## subdued Anoctamin in Drosophila melanogaster

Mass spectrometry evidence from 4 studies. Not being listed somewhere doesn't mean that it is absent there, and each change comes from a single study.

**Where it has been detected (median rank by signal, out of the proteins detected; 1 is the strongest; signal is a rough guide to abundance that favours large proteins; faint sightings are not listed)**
• prepupa — rank 2700 of 6900 (1 study)
• larva — rank 3300 of 5000 (1 study)

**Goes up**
• POLγ exonuclease-deficient mtDNA mutator vs tamas wild-type control — fat body of third instar Drosophila melanogaster larvae — 3.3x (n=4)

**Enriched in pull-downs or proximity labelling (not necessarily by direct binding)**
• cytosolic V5-TurboID vs lacZ without TurboID — NeutrAvidin pull-downs of biotinylated proteins from fat body of non-ablated Drosophila melanogaster larvae, sampled at the 0 h time point — quantified only in cytosolic V5-TurboID (n=3)
• MIM-Emerald pull-down vs yw control pull-down — anti-GFP pull-downs from salivary glands of third instar Drosophila melanogaster larvae — 3.5x (n=4)